# Neurospora crassa vma-4 V-type proton ATPase subunit E

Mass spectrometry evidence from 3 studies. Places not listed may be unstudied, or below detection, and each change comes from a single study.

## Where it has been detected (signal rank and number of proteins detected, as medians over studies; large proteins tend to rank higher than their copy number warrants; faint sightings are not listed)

- conidia	rank 610 of 3600 (1 study)
- mycelium	rank 750 of 3600 (1 study)
- cultured cells	rank 770 of 3200 (2 studies, 630 to 910)